## Vitis vinifera VIT_06s0004g07380 (Malonyl-CoA:ACP transacylase (MAT) domain-containing protein) [F6GUI7]

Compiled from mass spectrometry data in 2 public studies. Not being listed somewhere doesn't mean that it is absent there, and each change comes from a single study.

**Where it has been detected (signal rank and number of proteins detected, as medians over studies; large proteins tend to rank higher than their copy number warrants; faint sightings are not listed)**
  leaf [#710 of 2900 (1 study)]
  berry mesocarp [#510 of 1400 (1 study)]
  leaf (Vitis vinifera with Grapevine red blotch virus) [#780 of 3000 (1 study)]
  young leaf (Vitis vinifera with Grapevine red blotch virus) [#1100 of 2400 (1 study)]
  young leaf [#1100 of 2400 (1 study)]
  leaf petiole (Vitis vinifera with Grapevine red blotch virus) [#2100 of 4000 (1 study)]
  leaf petiole [#2100 of 3900 (1 study)]

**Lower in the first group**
  veraison vs pre-veraison — berry mesocarp of Niagara Rosada grapevine — 4.4x (n=3)
  post-veraison vs pre-veraison — berry mesocarp of Niagara Rosada grapevine — 6.9x (n=3)